== FOLR3 (Folate receptor 3), Bos taurus ==

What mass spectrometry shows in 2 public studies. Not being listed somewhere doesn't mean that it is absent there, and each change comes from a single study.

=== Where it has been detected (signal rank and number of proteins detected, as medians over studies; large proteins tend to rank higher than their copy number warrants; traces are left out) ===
- milk — #100 of 400 (1 study)
- Brie cheese (microbial community with Bos taurus) — #190 of 1400 (1 study)
- kefir (microbial community with Bos taurus) — #150 of 390 (1 study)

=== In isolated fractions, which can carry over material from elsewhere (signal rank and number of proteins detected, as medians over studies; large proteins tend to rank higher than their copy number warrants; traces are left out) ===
- milk, extracellular vesicles — #42 of 490 (1 study)